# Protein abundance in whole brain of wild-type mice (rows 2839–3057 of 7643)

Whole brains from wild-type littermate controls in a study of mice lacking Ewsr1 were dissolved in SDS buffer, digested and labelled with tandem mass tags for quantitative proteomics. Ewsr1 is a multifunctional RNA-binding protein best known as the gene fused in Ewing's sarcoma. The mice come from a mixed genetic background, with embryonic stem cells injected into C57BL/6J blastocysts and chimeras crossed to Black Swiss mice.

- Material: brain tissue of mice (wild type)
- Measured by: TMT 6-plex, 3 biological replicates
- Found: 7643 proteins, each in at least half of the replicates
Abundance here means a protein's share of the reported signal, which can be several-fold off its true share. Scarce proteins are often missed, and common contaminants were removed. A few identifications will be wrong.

Palmitoyl thioesterase CPT1C (Cpt1c): 68 ppm; DnaJ (Hsp40) homolog, subfamily B, member 5, isoform CRA_a (Dnajb5): 68 ppm; RNA polymerase-associated protein RTF1 homolog (Rtf1): 68 ppm; Quinone oxidoreductase-like protein 2 (Cryzl2): 68 ppm; Kinesin-associated protein 3 (Kifap3): 67 ppm; Eukaryotic translation initiation factor 3 subunit K (Eif3k): 67 ppm; Mitochondrial fission regulator 1-like (Mtfr1l): 67 ppm; Putative uncharacterized protein (Cpne3): 67 ppm.
cGMP-dependent protein kinase 1 (Prkg1): 67 ppm; Glutathione S-transferase Mu 7 (Gstm7): 67 ppm; Calcium/calmodulin-dependent protein kinase I (Camk1): 67 ppm; Ribosome-recycling factor, mitochondrial (Mrrf): 67 ppm; Protein transport protein Sec16A (Sec16a): 67 ppm; Protein tweety homolog 1 (Ttyh1): 67 ppm; Peroxisomal carnitine O-octanoyltransferase (Crot): 67 ppm; Lysosomal membrane glycoprotein 1, isoform CRA_a (Lamp1): 67 ppm.
Cytosine-specific methyltransferase (Dnmt1): 67 ppm; 2-aminoethanethiol dioxygenase (Ado): 67 ppm; Polyadenylate-binding protein-interacting protein 1 (Paip1): 67 ppm; Serine/threonine-protein kinase A-Raf (Araf): 67 ppm; Small ribosomal subunit protein eS26 (Rps26): 67 ppm; Dual specificity mitogen-activated protein kinase kinase 2 (Map2k2): 67 ppm; Transporter (Slc6a5): 67 ppm; High mobility group protein B2 (Hmgb2): 67 ppm.
Serine/arginine repetitive matrix protein 1 (Srrm1): 67 ppm; Queuosine 5'-phosphate N-glycosylase/hydrolase (QNG1): 67 ppm; Golgin subfamily A member 1 (Golga1): 67 ppm; BolA-like protein 2 (Bola2): 67 ppm; Small ribosomal subunit protein eS28 (Rps28): 67 ppm; Serine/arginine-rich splicing factor 3 (Srsf3): 67 ppm; Kinase suppressor of Ras 2 (Ksr2): 67 ppm; Golgin subfamily A member 2 (Golga2): 67 ppm.
FAS-associated factor 2 (Faf2): 67 ppm; Putative uncharacterized protein (Rab33b): 67 ppm; Ubiquinone biosynthesis monooxygenase COQ6, mitochondrial (Coq6): 67 ppm; Putative uncharacterized protein (Apba1): 66 ppm; Vesicle transport protein SEC20 (Bnip1): 66 ppm; Gamma-glutamylcyclotransferase (Ggct): 66 ppm; Hspb1 protein (Hspb1): 66 ppm; Copper transport protein ATOX1 (Atox1): 66 ppm.
Synaptoporin (Synpr): 66 ppm; Disintegrin and metalloproteinase domain-containing protein 10 (Adam10): 66 ppm; 5'-3' exonuclease PLD3 (Pld3): 66 ppm; Putative uncharacterized protein (Slc7a11): 66 ppm; DDB1- and CUL4-associated factor 7 (Dcaf7): 66 ppm; Delta-aminolevulinic acid dehydratase (Alad): 66 ppm; Histone H1.1 (H1-1): 66 ppm; Protein canopy homolog 2 (Cnpy2): 66 ppm.
Coiled-coil domain-containing protein 124 (Ccdc124): 66 ppm; Hydroxymethylglutaryl-CoA synthase, mitochondrial (Hmgcs2): 66 ppm; Carboxypeptidase M (Cpm): 66 ppm; Chaperone Ric-8A (Ric8a): 66 ppm; Galactokinase 1 (Galk1): 66 ppm; Protein HID1 (Hid1): 66 ppm; Sodium/hydrogen exchanger 6 (Slc9a6): 66 ppm; SPRY domain-containing protein 4 (Spryd4): 66 ppm.
Cadherin-10 (Cdh10): 66 ppm; Aromatic-L-amino-acid decarboxylase (Ddc): 66 ppm; Membrane-associated phosphatidylinositol transfer protein 3 (Pitpnm3): 66 ppm; Nipped-B-like protein (Nipbl): 66 ppm; Caytaxin (Atcay): 66 ppm; Tryptophan--tRNA ligase, mitochondrial (Wars2): 66 ppm; Nuclear transport factor 2 (Nutf2): 66 ppm; Outer kinetochore KNL1 complex subunit ZWINT (Zwint): 66 ppm.
NHS-like protein 2 (Nhsl2): 66 ppm; Glutamate receptor ionotropic, delta-1 (Grid1): 66 ppm; Switch-associated protein 70 (Swap70): 66 ppm; Phosphoethanolamine/phosphocholine phosphatase (Phospho1): 66 ppm; TBC1 domain family member 4 (Tbc1d4): 66 ppm; Transformation/transcription domain-associated protein (Trrap): 66 ppm; Alpha-taxilin (Txlna): 65 ppm; E3 ubiquitin-protein ligase RNF123 (Rnf123): 65 ppm.
Polymerase delta-interacting protein 2 (Poldip2): 65 ppm; Translocation protein SEC62 (Sec62): 65 ppm; Voltage-dependent L-type calcium channel subunit beta-3 (Cacnb3): 65 ppm; Tetratricopeptide repeat protein 9A (Ttc9): 65 ppm; Protein XRP2 (Rp2): 65 ppm; Golgi-resident adenosine 3',5'-bisphosphate 3'-phosphatase (Bpnt2): 65 ppm; Iron-sulfur cluster assembly 1 homolog, mitochondrial (AK157302): 65 ppm; Solute carrier family 39 (Zinc transporter), member 7 (Slc39a7): 65 ppm.
Tryptophan 5-hydroxylase 2 (Tph2): 65 ppm; Arf-GAP with GTPase, ANK repeat and PH domain-containing protein 1 (Agap1): 65 ppm; U4/U6 small nuclear ribonucleoprotein Prp31 (Prpf31): 65 ppm; Phospholipid-transporting ATPase IB (Atp8a2): 65 ppm; Laminin subunit alpha-4 (Lama4): 65 ppm; Protein ELYS (Ahctf1): 65 ppm; Signal transducer and activator of transcription (Stat1): 65 ppm; N-acetyl-D-glucosamine kinase (Nagk): 65 ppm.
Splicing factor 1 (Sf1): 65 ppm; Capping protein-inhibiting regulator of actin dynamics (Cracd): 65 ppm; E3 ubiquitin-protein ligase HECTD3 (Hectd3): 65 ppm; Cyclin-dependent kinase 14 (Cdk14): 64 ppm; Phosphatidylinositol 4,5-bisphosphate 3-kinase catalytic subunit beta isoform (Pik3cb): 64 ppm; Capping protein, Arp2/3 and myosin-I linker protein 2 (Carmil2): 64 ppm; Antithrombin (Serpinc1): 64 ppm; Cytoplasmic polyadenylation element-binding protein 3 (Cpeb3): 64 ppm.
DnaJ homolog subfamily C member 16 (Dnajc16): 64 ppm; Isochorismatase domain-containing protein 1 (Isoc1): 64 ppm; Putative uncharacterized protein (Bcar1): 64 ppm; Oxidoreductase NAD-binding domain-containing protein 1 (Oxnad1): 64 ppm; Microtubule-associated serine/threonine-protein kinase 3 (Mast3): 64 ppm; Renin receptor (Atp6ap2): 64 ppm; Chondroitin sulfate proteoglycan 4 (Cspg4): 64 ppm; Barrier-to-autointegration factor (Banf1): 64 ppm.
MKIAA0281 protein (Elmo1): 64 ppm; Microtubule-associated protein 9 (Map9): 64 ppm; Glutamate receptor-interacting protein 1 (Grip1): 64 ppm; Putative uncharacterized protein (Nxf1): 64 ppm; Protein spire homolog 1 (Spire1): 64 ppm; Myosin light chain kinase, smooth muscle (Mylk): 64 ppm; Protein DDI1 homolog 2 (Ddi2): 64 ppm; Retinoid-inducible serine carboxypeptidase (Scpep1): 64 ppm.
Latexin (Lxn): 64 ppm; cAMP-specific 3',5'-cyclic phosphodiesterase 4D (Pde4d): 63 ppm; Immunoglobulin superfamily member 5 (Igsf5): 63 ppm; N-terminal kinase-like protein (Scyl1): 63 ppm; Reticulocalbin-1 (Rcn1): 63 ppm; Cisd3 protein (Cisd3): 63 ppm; MKIAA1400 protein (Pcdh10): 63 ppm; Dynactin subunit 6 (Dctn6): 63 ppm.
AarF domain-containing protein kinase 1 (Adck1): 63 ppm; Translation initiation factor eIF-2B subunit delta (Eif2b4): 63 ppm; Signal-induced proliferation-associated 1 like 2 (Sipa1l2): 63 ppm; Small ribosomal subunit protein mS34 (Mrps34): 63 ppm; Scaffold protein ILK (Ilk): 63 ppm; Adenylate kinase 2, mitochondrial (Ak2): 63 ppm; Chromobox protein homolog 1 (Cbx1): 63 ppm; Trafficking protein particle complex subunit 14 (Trappc14): 63 ppm.
T-complex protein 11-like protein 1 (Tcp11l1): 63 ppm; N-terminal EF-hand calcium-binding protein 1 (Necab1): 63 ppm; Contactin-4 (Cntn4): 63 ppm; Regulator of G-protein-signaling 12 (Rgs12): 63 ppm; Carboxymethylenebutenolidase homolog (Cmbl): 63 ppm; Large ribosomal subunit protein uL15m (Mrpl15): 63 ppm; Carbonic anhydrase 1 (Ca1): 63 ppm; PH domain leucine-rich repeat-containing protein phosphatase 1 (Phlpp1): 63 ppm.
RNA-binding protein 12 (Rbm12): 63 ppm; Synaptotagmin-17 (Syt17): 63 ppm; Myosin regulatory light polypeptide 9 (Myl9): 63 ppm; Protein Fubp3 (Fubp3): 63 ppm; Lysosome membrane protein 2 (Scarb2): 62 ppm; Synaptogyrin-3 (Syngr3): 62 ppm; Putative uncharacterized protein (Ddx21): 62 ppm; Leucine-rich repeat transmembrane neuronal protein 4 (Lrrtm4): 62 ppm.
Cyclin-Y (Ccny): 62 ppm; Peptidyl-prolyl cis-trans isomerase (Fkbp2): 62 ppm; Tubulin beta-2B chain (Tubb2b): 62 ppm; Acyl-coenzyme A thioesterase MBLAC2 (Mblac2): 62 ppm; Lclat1 protein (Lclat1): 62 ppm; Regulator of G-protein signaling 20 (Rgs20): 62 ppm; Prefoldin subunit 4 (Pfdn4): 62 ppm; U2 small nuclear ribonucleoprotein B'' (Snrpb2): 62 ppm.
SHC-transforming protein 3 (Shc3): 62 ppm; 5'(3')-deoxyribonucleotidase, mitochondrial (Nt5m): 62 ppm; Dipeptidyl peptidase 9 (Dpp9): 62 ppm; Protein PRRC2B (Prrc2b): 62 ppm; OCIA domain-containing protein 2 (Ociad2): 62 ppm; 5' nucleotidase, ecto (Nt5e): 62 ppm; Protein SEC13 homolog (Sec13): 62 ppm; Translation factor Guf1, mitochondrial (Guf1): 62 ppm.
RILP-like protein 1 (Rilpl1): 62 ppm; 60S ribosomal protein L36 (Rpl36): 62 ppm; Serine/threonine-protein kinase LMTK3 (Lmtk3): 62 ppm; Methyltransferase-like 26 (Mettl26): 62 ppm; Late secretory pathway protein AVL9 homolog (Avl9): 62 ppm; Small ribosomal subunit protein uS15m (Mrps15): 61 ppm; Pogo transposable element with ZNF domain (Pogz): 61 ppm; Phosphatidylinositol-specific phospholipase C, X domain containing 3 (Plcxd3): 61 ppm.
Seizure 6-like protein 2 (Sez6l2): 61 ppm; Mitochondrial-processing peptidase subunit beta (Pmpcb): 61 ppm; Inhibitor of kappaB kinase gamma (Ikbkg): 61 ppm; Alpha-2-HS-glycoprotein (Ahsg): 61 ppm; Glycogen synthase kinase-3 alpha (Gsk3a): 61 ppm; AFG1-like ATPase (Afg1l): 61 ppm; Exocyst complex component 6 (Exoc6): 61 ppm; Glutathione S-transferase 3, mitochondrial (Mgst3): 61 ppm.
Small glutamine-rich tetratricopeptide repeat-containing protein beta (Sgtb): 61 ppm; Beta-1-syntrophin (Sntb1): 61 ppm; Inter-alpha-trypsin inhibitor heavy chain H5 (Itih5): 61 ppm; Protein Bptf (Bptf): 61 ppm; Putative uncharacterized protein (Lcp1): 61 ppm; Elongator complex protein 4 (Elp4): 61 ppm; Vacuolar protein sorting-associated protein VTA1 homolog (Vta1): 61 ppm; Histone-arginine methyltransferase CARM1 (Carm1): 61 ppm.
PDZ and LIM domain protein 5 (Pdlim5): 61 ppm; RNA-binding protein Musashi homolog 2 (Msi2): 61 ppm; Beclin-1 (Becn1): 61 ppm; E3 ubiquitin-protein ligase ARIH1 (Arih1): 61 ppm; Bcl-x-gamma (Bcl2l1): 61 ppm; Transthyretin (Ttr): 61 ppm; O-phosphoseryl-tRNA(Sec) selenium transferase (Sepsecs): 61 ppm; Nucleosome assembly protein 1-like 5 (Nap1l5): 61 ppm.
CD2-associated protein (Cd2ap): 61 ppm; Bcl-2-like protein 13 (Bcl2l13): 60 ppm; Regulation of nuclear pre-mRNA domain-containing protein 1A (Rprd1a): 60 ppm; Inactive tyrosine-protein kinase PEAK1 (Peak1): 60 ppm; F-actin-uncapping protein LRRC16A (Carmil1): 60 ppm; Dystrophia myotonica WD repeat-containing protein (Dmwd): 60 ppm; MCG112980, isoform CRA_a (Rpl37a): 60 ppm; Cilia- and flagella-associated protein 36 (Cfap36): 60 ppm.
RAB9B, member RAS oncogene family (Rab9b): 60 ppm; Katanin p80 WD40 repeat-containing subunit B1 (Katnb1): 60 ppm; Small VCP/p97-interacting protein (Svip): 60 ppm; Heat shock 70 kDa protein 13 (Hspa13): 60 ppm; Proton myo-inositol cotransporter (Slc2a13): 60 ppm; Nuclear pore complex protein Nup88 (Nup88): 60 ppm; YTH domain family 1, isoform CRA_a (Ythdf1): 60 ppm; MKIAA4058 protein (Kif3c): 60 ppm.
Ras-related protein Rab-23 (Rab23): 60 ppm; Signal sequence receptor, delta (Ssr4): 60 ppm; Sarcosine dehydrogenase (Sardh): 60 ppm; PNMA family member 8B (Pnma8b): 60 ppm; Putative uncharacterized protein (Stau1): 60 ppm; Tripeptidyl-peptidase 1 (Tpp1): 60 ppm; Small ribosomal subunit protein mS31 (Mrps31): 60 ppm; Signal peptidase complex subunit 3 (Spcs3): 60 ppm.
Microtubule-associated serine/threonine-protein kinase 4 (Mast4): 60 ppm; Cystathionine beta-synthase (Cbs): 60 ppm; Bromodomain-containing protein 4 (Brd4): 60 ppm.